Homo sapiens ISOC1 – Isochorismatase domain-containing protein 1 [Q96CN7] (entries 1 to 292 of 878)

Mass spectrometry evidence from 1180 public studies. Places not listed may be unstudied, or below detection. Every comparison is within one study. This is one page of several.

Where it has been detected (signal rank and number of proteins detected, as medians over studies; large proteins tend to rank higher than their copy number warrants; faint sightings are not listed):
- SNU-423 cells: rank 250 of 6600 (1 study)
- choroid plexus organoids: rank 350 of 6300 (1 study)
- cardiac organoids: rank 340 of 5200 (2 studies, 140 to 530)
- 2-cell embryo: rank 380 of 6100 (1 study)
- mammary xenograft tumor (Homo sapiens with Mus musculus): rank 460 of 8100 (1 study)
- skin tumor: rank 440 of 6500 (1 study)
- jejunal enterocytes: rank 440 of 6200 (1 study)
- COR-L24 cells: rank 540 of 8500 (1 study)
- germinal vesicle oocytes: rank 460 of 6000 (1 study)
- jejunal mucosa: rank 480 of 6400 (1 study)
- left atrium: rank 440 of 5300 (1 study)
- left ventricle: rank 480 of 5000 (5 studies, 370 to 560)
- SW1463 cells: rank 630 of 8600 (1 study)
- MCF7 cells: rank 440 of 4200 (36 studies, middle half 260 to 730)
- right ventricle myocardium: rank 360 of 2600 (1 study)
- hESC-derived organoids: rank 620 of 7200 (1 study)
- left ventricle myocardium: rank 380 of 2700 (2 studies, 380 to 390)
- stem cell-derived cardiomyocyte aggregates: rank 480 of 4000 (1 study)
- lymphoma cell lines: rank 740 of 9100 (1 study)
- endometrium: rank 500 of 4000 (1 study)
- blastocyst: rank 610 of 5800 (1 study)
- Merkel cell carcinoma xenograft tumor (Homo sapiens with Mus musculus): rank 870 of 11000 (1 study)
- patient-derived tumoroids: rank 690 of 6600 (1 study)
- SH-SY5Y cells: rank 710 of 7100 (16 studies, middle half 230 to 970)
- prostate tumor orthograft (Homo sapiens with Mus musculus): rank 470 of 3000 (1 study)
- KM12C cells: rank 730 of 6800 (1 study)
- hepatocytes: rank 540 of 3500 (7 studies, 450 to 710)
- liver: rank 620 of 4700 (21 studies, middle half 500 to 730)
- MAST109 cells: rank 870 of 8700 (1 study)
- primary hepatocytes: rank 670 of 4900 (3 studies, 450 to 770)
- NLF cells: rank 570 of 3600 (1 study)
- cultured adipocytes: rank 760 of 6000 (1 study)
- heart left ventricle: rank 550 of 3100 (5 studies, 250 to 940)
- jejunal enteroids: rank 810 of 6700 (1 study)
- KM12SM cells: rank 830 of 6700 (1 study)
- H460 cells: rank 820 of 6500 (1 study)
- intestinal organoid monolayers (Homo sapiens with microbial community): rank 820 of 6300 (1 study)
- iPSC-derived midbrain progenitor cells: rank 840 of 6700 (1 study)
- SK-N-SH cells (Homo sapiens with Severe acute respiratory syndrome coronavirus 2): rank 700 of 4600 (1 study)
- QBI-293 cells: rank 880 of 7000 (1 study)
- brainstem: rank 670 of 4000 (1 study)
- right atrial appendage: rank 680 of 3900 (1 study)
- heart: rank 570 of 2800 (5 studies, 500 to 620)
- brain organoids (Homo sapiens with Oropouche virus): rank 800 of 5200 (1 study)
- iPSC-derived cardiomyocytes: rank 860 of 6000 (7 studies, 550 to 2100)
- SK-N-BE(2) cells: rank 900 of 6600 (2 studies, 190 to 1600)
- medulla oblongata: rank 600 of 2900 (1 study)
- platelets: rank 630 of 3100 (7 studies, 500 to 2400)
- mobilized peripheral blood CD34+ cells: rank 1000 of 8300 (1 study)
- HD-MB03 cells: rank 750 of 4300 (2 studies, 540 to 970)
- liver spheroids: rank 890 of 5900 (1 study)
- interventricular septum: rank 850 of 5400 (1 study)
- lens: rank 340 of 880 (2 studies, 270 to 420)
- HMy2.C1R cells: rank 1000 of 7700 (1 study)
- LP-1 cells: rank 1100 of 8100 (1 study)
- adipocytes: rank 740 of 3700 (2 studies, 660 to 810)
- hepatocyte spheroids: rank 680 of 3200 (3 studies, 680 to 790)
- cardiac microtissue: rank 700 of 3300 (1 study)
- visceral adipose tissue: rank 580 of 2300 (3 studies, 500 to 1100)
- HEK293T cells (Homo sapiens with Severe acute respiratory syndrome coronavirus 2): rank 900 of 5200 (1 study)
- subcutaneous adipose tissue: rank 700 of 3100 (4 studies, 520 to 1100)
- SK-N-BE(2)-C cells: rank 860 of 4700 (1 study)
- Flp-In T-REx 293 cells: rank 1200 of 8300 (1 study)
- HepAD38 cells: rank 860 of 4400 (1 study)
- iPSC-derived cortical neurons: rank 970 of 5500 (2 studies, 360 to 1600)
- Flp-In 293 cells: rank 1200 of 7700 (1 study)
- HEL cells: rank 980 of 5500 (1 study)
- Ishikawa cells: rank 980 of 5400 (2 studies, 760 to 1200)
- HEK293 Flp-In cells: rank 1200 of 8400 (1 study)
- ovarian tumor: rank 1100 of 7300 (3 studies, 810 to 1800)
- BeWo b30 cells: rank 850 of 4000 (1 study)
- leukemic stem/progenitor cells: rank 1200 of 7800 (1 study)
- medulloblastoma tumor: rank 1200 of 8300 (1 study)
- colon cancer cells: rank 1100 of 6100 (1 study)
- Mast97 cells: rank 1300 of 8700 (1 study)
- BT-474 cells: rank 1000 of 5800 (4 studies, 730 to 1800)
- CaOV3 cells: rank 970 of 5000 (1 study)
- KCNR cells: rank 1300 of 8700 (1 study)
- SNU-C5 cells (Homo sapiens with Escherichia coli): rank 1300 of 9100 (1 study)
- SeAx cells: rank 810 of 3500 (1 study)
- TT cells: rank 1200 of 8100 (1 study)
- medulloblastoma: rank 1200 of 7700 (2 studies)
- Calu-3 cells: rank 1200 of 7400 (2 studies, 660 to 1700)
- skin organoid epidermis: rank 1200 of 7100 (1 study)
- MEG-01 cells: rank 1200 of 7300 (2 studies, 1000 to 1400)
- type 1 skeletal muscle fibers: rank 610 of 1900 (1 study)
- glioma stem cells: rank 1200 of 7000 (3 studies, 1200 to 4000)
- adrenal gland: rank 1100 of 6300 (3 studies, 970 to 1600)
- colon goblet cells: rank 1200 of 6800 (1 study)
- K562 cells: rank 1100 of 5900 (22 studies, middle half 840 to 1700)
- IMR-90 cells: rank 1200 of 7500 (1 study)
- oocytes: rank 630 of 1900 (1 study)
- bile: rank 650 of 2000 (2 studies, 340 to 970)
- intestinal epithelial cell monolayers: rank 1100 of 5500 (1 study)
- MFM223 and MDA-MB-231 cells: rank 1200 of 6900 (1 study)
- Huh-7 Lunet cells: rank 760 of 2700 (1 study)
- cancer-associated fibroblasts: rank 1200 of 6700 (2 studies, 1100 to 1300)
- differentiated SH-SY5Y cells: rank 540 of 1300 (1 study)
- H441 cells: rank 1300 of 7600 (3 studies, 1200 to 1800)
- SNU-C5 cells: rank 1300 of 8000 (1 study)
- thoracic aorta: rank 1200 of 6800 (1 study)
- LS180 cells: rank 1600 of 11000 (1 study)
- myocardium: rank 810 of 2800 (1 study)
- HepG2 cells: rank 1200 of 5800 (21 studies, middle half 980 to 1600)
- iPSC-derived neurons: rank 1300 of 6800 (6 studies, 1000 to 3200)
- Huh7 cells (Homo sapiens with Severe acute respiratory syndrome coronavirus 2): rank 1300 of 7600 (1 study)
- EGI-1 cells: rank 1200 of 5800 (1 study)
- OV81.2 cells: rank 1300 of 7200 (1 study)
- aortic endothelial cells: rank 1400 of 8600 (1 study)
- KM12L4a cells: rank 1200 of 5600 (1 study)
- semen: rank 660 of 1800 (1 study)
- Calu-3 cells (Homo sapiens with Severe acute respiratory syndrome coronavirus 2): rank 1300 of 7400 (4 studies, 690 to 1600)
- right atrium: rank 1100 of 5200 (2 studies, 590 to 1700)
- prostate cancer organoids: rank 1300 of 7100 (1 study)
- lung adenocarcinoma cells: rank 1300 of 7100 (2 studies, 1100 to 1600)
- HEK293 cells: rank 1200 of 5900 (49 studies, middle half 920 to 1500)
- neuroblastoma cells: rank 820 of 2700 (2 studies, 690 to 940)
- T-REx-293 cells: rank 1300 of 7100 (2 studies, 1200 to 1400)
- rectal cancer: rank 1000 of 4000 (1 study)
- hepatic progenitor cells: rank 920 of 3400 (1 study)
- Caco-2 cells (Homo sapiens with Severe acute respiratory syndrome coronavirus 2): rank 1100 of 5100 (4 studies, 1000 to 1700)
- OPM-2 cells: rank 1400 of 8100 (1 study)
- liver metastasis: rank 1400 of 7000 (1 study)
- testis: rank 1200 of 5700 (1 study)
- NCI-H2030 cells: rank 1200 of 5600 (2 studies, 1100 to 1300)
- Caco-2 cells: rank 1100 of 4900 (6 studies, 690 to 4400)
- HEK293A cells: rank 1100 of 4400 (1 study)
- neurons: rank 1200 of 5800 (1 study)
- olfactory bulb: rank 900 of 3000 (2 studies, 730 to 1100)
- SK-MEL-2 cells: rank 1300 of 6600 (1 study)
- 293T cells (Homo sapiens with Severe acute respiratory syndrome coronavirus 2): rank 1400 of 7600 (1 study)
- HEK293T cells: rank 1200 of 5300 (46 studies, middle half 990 to 1600)
- H1299 cells: rank 1400 of 7300 (3 studies, 1000 to 4000)
- brain endothelial cells: rank 1500 of 8500 (1 study)
- metastatic pancreatic ductal adenocarcinoma tumor: rank 1400 of 7000 (1 study)
- Huh7 cells: rank 1400 of 7300 (10 studies, middle half 1300 to 1800)
- differentiated neural progenitor cells: rank 1300 of 5900 (1 study)
- small intestine epithelium: rank 510 of 890 (1 study)
- 293T cells: rank 1300 of 5400 (2 studies, 1100 to 1400)
- NCI-H660 cells: rank 1700 of 9500 (1 study)
- tumor: rank 1400 of 6200 (1 study)
- reticulocytes: rank 590 of 1200 (1 study)
- Huh7 xenograft tumor (Homo sapiens with Mus musculus): rank 1100 of 4400 (1 study)
- MKL-1 cells (Homo sapiens with Merkel cell polyomavirus): rank 1100 of 3900 (1 study)
- double-positive cells: rank 1300 of 5800 (1 study)
- exocrine pancreas: rank 1300 of 5800 (2 studies, 1200 to 1500)
- LPS141 cells: rank 1400 of 6600 (1 study)
- H1792 cells: rank 940 of 2900 (1 study)
- iPSC-derived cardiomyocyte differentiation culture: rank 1200 of 4400 (1 study)
- type 2 skeletal muscle fibers: rank 770 of 1900 (1 study)
- monocyte-derived mature dendritic cells (Homo sapiens with Human alphaherpesvirus 1): rank 1100 of 3900 (1 study)
- teratoma: rank 1000 of 3400 (1 study)
- Hep3B2.1-7 cells: rank 1400 of 6600 (1 study)
- MM.1S cells: rank 1400 of 5900 (7 studies, 1000 to 3100)
- PC-3 and PC-3M cells: rank 910 of 2600 (1 study)
- substantia nigra: rank 1200 of 4800 (3 studies, 740 to 1400)
- HUVEC: rank 1400 of 6500 (5 studies, 1200 to 1800)
- IGROV1 cells: rank 1300 of 5200 (1 study)
- Panc-1 cells: rank 1400 of 6600 (5 studies, 1000 to 2600)
- HAP1 cells: rank 1500 of 7000 (12 studies, middle half 1200 to 1800)
- blood platelets: rank 920 of 2600 (4 studies, 420 to 2200)
- retina: rank 1200 of 4100 (2 studies, 1100 to 1200)
- mature monocyte-derived dendritic cells (Homo sapiens with human herpesvirus 2): rank 1100 of 3800 (1 study)
- MCF10A cells: rank 1500 of 6800 (6 studies, 1100 to 3100)
- MCF7 and T47D cells: rank 1600 of 7400 (1 study)
- articular chondrocytes: rank 1600 of 7200 (1 study)
- breast tumor: rank 1200 of 3900 (6 studies, 770 to 2300)
- SK-N-SH cells (Homo sapiens with Japanese encephalitis virus): rank 1000 of 3200 (1 study)
- LNCaP AI cells: rank 1500 of 6700 (1 study)
- HPAC cells: rank 1500 of 6100 (1 study)
- NT2 cells: rank 1500 of 6100 (2 studies, 1200 to 1700)
- aortic smooth muscle cells: rank 1400 of 5300 (1 study)
- 143B cells: rank 1300 of 4500 (1 study)
- monocyte-derived mature dendritic cells (Homo sapiens with Human alphaherpesvirus 2): rank 1200 of 3900 (1 study)
- neural progenitor cells: rank 1600 of 7300 (3 studies, 1000 to 1700)
- colorectal tumor: rank 1300 of 5100 (4 studies, 1100 to 1700)
- granulosa cells: rank 1200 of 4000 (4 studies, 920 to 1500)
- Huh7 cells (Homo sapiens with SARS coronavirus): rank 1500 of 6500 (1 study)
- mammary epithelial and breast cancer cell lines: rank 1200 of 4300 (1 study)
- Huh1 cells: rank 1400 of 5900 (2 studies, 1300 to 1600)
- ovarian carcinoma: rank 1300 of 4400 (1 study)
- LNCaP cells: rank 1500 of 6100 (6 studies, 1000 to 2000)
- KYSE-270 cells: rank 1700 of 8300 (1 study)
- urinary bladder: rank 1300 of 4600 (1 study)
- neural stem cells: rank 1800 of 8400 (2 studies, 1600 to 1900)
- dermal interstitial fluid: rank 690 of 1300 (1 study)
- DU145 cells: rank 1500 of 6200 (2 studies, 960 to 2100)
- liver microtissues: rank 700 of 1300 (1 study)
- lentoid bodies: rank 1800 of 8700 (1 study)
- kidney endothelial cells: rank 1800 of 8500 (1 study)
- SK-N-SH cells: rank 1100 of 3300 (1 study)
- mature monocyte-derived dendritic cells (Homo sapiens with human herpesvirus 1): rank 1200 of 3800 (1 study)
- HCT116 cells: rank 1400 of 5400 (32 studies, middle half 1200 to 1800)
- BE(2)-C cells: rank 1400 of 5400 (2 studies, 910 to 2000)
- CD8+ CAR-T cells: rank 1600 of 6400 (1 study)
- A673 cells: rank 1600 of 6300 (1 study)
- SW480 cells: rank 1600 of 6700 (8 studies, middle half 1400 to 1700)
- HUVEC-CS cells: rank 1500 of 5900 (1 study)
- imBMEP-A cells: rank 1200 of 3500 (1 study)
- cerebral organoids: rank 1500 of 5700 (8 studies, middle half 1200 to 1800)
- SNU-387 cells: rank 1600 of 6300 (2 studies, 1400 to 1700)
- colon submucosa/wall: rank 1100 of 3000 (1 study)
- pancreas: rank 1200 of 3600 (6 studies, 1000 to 1600)
- pheochromocytoma cells: rank 1200 of 3600 (1 study)
- D283 Med cells: rank 1900 of 9600 (1 study)
- SW620 cells: rank 1600 of 6700 (4 studies, 1000 to 2000)
- hepatocyte-like cells: rank 1100 of 3300 (1 study)
- epidermis: rank 980 of 2400 (2 studies, 680 to 1300)
- HT-29 cells: rank 1700 of 7500 (5 studies, 1300 to 2700)
- iPSC-derived dopaminergic neurons: rank 1900 of 8800 (1 study)
- T47D cells: rank 1300 of 4300 (8 studies, middle half 1200 to 1400)
- placenta: rank 1000 of 2500 (1 study)
- SK-N-SH cells (Homo sapiens with West Nile virus): rank 1100 of 3200 (1 study)
- chronic lymphocytic leukemia cells: rank 1200 of 3800 (3 studies, 1200 to 2100)
- glioblastoma cells: rank 1700 of 6800 (4 studies, 1000 to 3800)
- NB1 cells: rank 1800 of 8300 (2 studies, 820 to 2900)
- olfactory mucosa: rank 1200 of 3300 (1 study)
- enteroids: rank 1600 of 6300 (1 study)
- A431 cells: rank 1600 of 6200 (4 studies, 920 to 3200)
- EA.hy926 cells: rank 1800 of 7900 (2 studies, 1300 to 2300)
- cultured cancer cells: rank 1900 of 8300 (1 study)
- left atrial appendage: rank 960 of 2200 (1 study)
- C3A cells: rank 1200 of 3400 (1 study)
- LS174T cells: rank 1400 of 4700 (2 studies, 1300 to 1600)
- exocrine pancreas parenchyma: rank 1600 of 5900 (1 study)
- transplanted colon organoids: rank 1400 of 4700 (1 study)
- LS1034 cells: rank 1800 of 7900 (1 study)
- bone marrow reticulocytes: rank 860 of 1700 (1 study)
- prefrontal cortex: rank 1500 of 5100 (2 studies, 660 to 2300)
- skin: rank 1200 of 3600 (8 studies, middle half 990 to 1800)
- anus: rank 1100 of 2600 (1 study)
- tonsil: rank 1200 of 3600 (2 studies, 1000 to 1500)
- pancreatic islets: rank 1400 of 4700 (3 studies, 1100 to 1700)
- HepaRG cells: rank 1000 of 2300 (2 studies, 820 to 1200)
- iPSC-derived midbrain dopaminergic neurons: rank 1700 of 6800 (2 studies, 1500 to 2000)
- breast: rank 1400 of 4200 (4 studies, 880 to 1700)
- dentate gyrus: rank 1500 of 4900 (1 study)
- SK-N-BE(2) cells (Homo sapiens with Human alphaherpesvirus 3): rank 1600 of 5600 (1 study)
- NCI-H1568 cells: rank 1800 of 7200 (1 study)
- kidney tubules: rank 1500 of 5000 (1 study)
- LUHMES cells: rank 1400 of 4700 (2 studies, 840 to 2100)
- cardiac endothelial cells: rank 1900 of 8400 (1 study)
- A2780 cells: rank 1800 of 7300 (3 studies, 1500 to 2200)
- pancreatic duct-like organoids: rank 1500 of 5200 (2 studies, 930 to 2100)
- pelvis: rank 1600 of 5400 (1 study)
- lung endothelial cells: rank 2000 of 8500 (1 study)
- esophagus: rank 1600 of 5800 (3 studies, 930 to 1800)
- induced neurons: rank 1600 of 5900 (5 studies, 1400 to 3200)
- monocyte-derived mature dendritic cells: rank 1300 of 3900 (1 study)
- temporal lobe: rank 1300 of 3800 (1 study)
- VCaP cells: rank 1700 of 6300 (2 studies, 1500 to 1900)
- kidney: rank 1200 of 3000 (7 studies, 700 to 1800)
- Kasumi-1 cells: rank 1500 of 4500 (3 studies, 740 to 2100)
- Jurkat cells: rank 1700 of 5900 (18 studies, middle half 1100 to 1900)
- U-937 cells: rank 1700 of 6100 (4 studies, 1600 to 3500)
- occipital cortex: rank 1400 of 3800 (1 study)
- soleus muscle: rank 1500 of 4700 (2 studies, 1100 to 1900)
- retinal pigment epithelium: rank 1900 of 7100 (1 study)
- duodenum: rank 860 of 1500 (1 study)
- AsPC-1 cells: rank 1600 of 5300 (2 studies, 1500 to 1800)
- CD3+ T cells: rank 1200 of 3100 (1 study)
- 22Rv1 cells: rank 1600 of 5100 (9 studies, middle half 1100 to 2100)
- amnion: rank 1000 of 2100 (1 study)
- pericytes: rank 1800 of 6500 (1 study)
- U2OS cells: rank 1600 of 5200 (18 studies, middle half 1400 to 2000)
- blood outgrowth endothelial cells: rank 2000 of 8300 (1 study)
- craniopharyngioma: rank 1300 of 3600 (1 study)
- PC-3 cells: rank 1700 of 5800 (10 studies, middle half 1400 to 1900)
- endothelial colony forming cells: rank 2000 of 8300 (1 study)
- tear fluid: rank 1200 of 3000 (5 studies, 630 to 1400)
- melanoma: rank 1900 of 7300 (3 studies, 1600 to 2400)
- kidney tubulointerstitium: rank 1900 of 6800 (1 study)
- kidney cortex: rank 1500 of 4600 (2 studies, 1100 to 1900)
- AGS cells: rank 1600 of 5300 (3 studies, 1400 to 1900)
- H4 cells: rank 1600 of 5100 (1 study)
- NIH:OVCAR-3 cells: rank 1600 of 4900 (1 study)
- T cells: rank 1400 of 3900 (6 studies, 1000 to 2200)
- carotid artery: rank 1100 of 2200 (1 study)
- CD4+ CAR-T cells: rank 1600 of 5100 (1 study)
- THP-1 macrophages (Homo sapiens with Vaccinia virus): rank 1900 of 7200 (1 study)
- DAOY cells: rank 1800 of 5900 (2 studies, 1700 to 1900)
- lymphoblastoid cells: rank 1400 of 3600 (2 studies, 1300 to 1400)
- mitral valve: rank 1200 of 3000 (1 study)
- memory T cells: rank 1700 of 5500 (1 study)
- mature monocyte-derived dendritic cells: rank 1400 of 3800 (1 study)
- cultured breast cell line: rank 1900 of 6900 (1 study)
- MO3.13 cells: rank 1200 of 2600 (2 studies, 1100 to 1200)
- colorectal adenoma: rank 1700 of 5200 (2 studies, 1300 to 2100)
- midbrain organoids: rank 1500 of 4400 (2 studies, 810 to 2300)
- microglia: rank 2000 of 7200 (1 study)
- white matter: rank 1400 of 3600 (3 studies, 940 to 2200)
- BLM cells: rank 2000 of 7700 (1 study)